PA4132 – HTH gntR-type domain-containing protein in Pseudomonas aeruginosa

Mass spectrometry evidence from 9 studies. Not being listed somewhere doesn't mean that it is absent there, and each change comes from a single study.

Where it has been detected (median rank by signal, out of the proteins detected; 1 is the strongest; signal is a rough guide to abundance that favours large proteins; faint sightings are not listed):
cultured cells  no. 1100 of 3300 (7 studies, 710 to 1900)
cultured cells (Pseudomonas aeruginosa with Pseudomonas phage WCHPA-P1)  no. 1700 of 3400 (1 study)
cultured cells (Pseudomonas aeruginosa with Pseudomonas phage phiKZ)  no. 1900 of 3300 (1 study)

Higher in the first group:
hydrogen peroxide (2 h) vs untreated 2 h control — Pseudomonas aeruginosa clinical isolate LESB58 grown in cation-adjusted Mueller-Hinton broth — 3.2-fold (n=4)
hydrogen peroxide (2 h) vs untreated 2 h control — Pseudomonas aeruginosa clinical isolate LESlike1 grown in cation-adjusted Mueller-Hinton broth — 3.9-fold (n=4)

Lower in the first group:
oxaborole-resistant mutant 5 vs wild type — Pseudomonas aeruginosa cultured in LB medium to early stationary phase — 1.9-fold (n=4)
oxaborole-resistant mutant 7 vs wild type — Pseudomonas aeruginosa cultured in LB medium to early stationary phase — 2-fold (n=4)
oxaborole-resistant mutant 10 vs wild type — Pseudomonas aeruginosa cultured in LB medium to early stationary phase — 2.6-fold (n=4)
oxaborole-resistant mutant 11 vs wild type — Pseudomonas aeruginosa cultured in LB medium to early stationary phase — 3.6-fold (n=4)

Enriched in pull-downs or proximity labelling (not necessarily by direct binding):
heme probe IW39 vs DMSO, cells grown in LB medium — probe-labelled, biotin-enriched proteins from Pseudomonas aeruginosa PAO1 cells — 2.9-fold (n=4)